== Rattus norvegicus H2bu1, Histone H2B [M0RBQ5] ==

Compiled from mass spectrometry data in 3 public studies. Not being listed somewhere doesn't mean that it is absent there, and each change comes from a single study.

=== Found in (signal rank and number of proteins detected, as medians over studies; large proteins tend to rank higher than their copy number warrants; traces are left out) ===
  lung: no. 10 of 5100 (1 study)
  skeletal muscle: no. 50 of 3400 (1 study)
  spinal cord: no. 2900 of 7100 (1 study)
  hippocampus: no. 2400 of 4000 (1 study)

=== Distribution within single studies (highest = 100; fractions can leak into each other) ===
  lung 100, skeletal muscle 64, kidney 60, testis 36

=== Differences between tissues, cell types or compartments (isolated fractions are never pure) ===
  testis vs kidney — Rattus norvegicus — 1.6x lower (n=4)